## RAB34, Ras-related protein Rab-34, Sus scrofa

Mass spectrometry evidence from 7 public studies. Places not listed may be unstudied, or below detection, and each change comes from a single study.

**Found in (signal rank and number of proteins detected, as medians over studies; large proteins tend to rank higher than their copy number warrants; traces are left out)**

- WSL cells  rank 1800 of 3300 (2 studies, 1500 to 2000)
- anterior pituitary cells  rank 3000 of 6400 (1 study)
- lung  rank 3000 of 6100 (1 study)
- pancreatic ductal organoids  rank 3600 of 8300 (1 study)
- liver  rank 3700 of 5600 (1 study)

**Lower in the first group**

- 6 months vs 0 months old, large-body Lijiang pigs — longissimus dorsi muscle of large-body Lijiang pigs — 2.8-fold (n=3)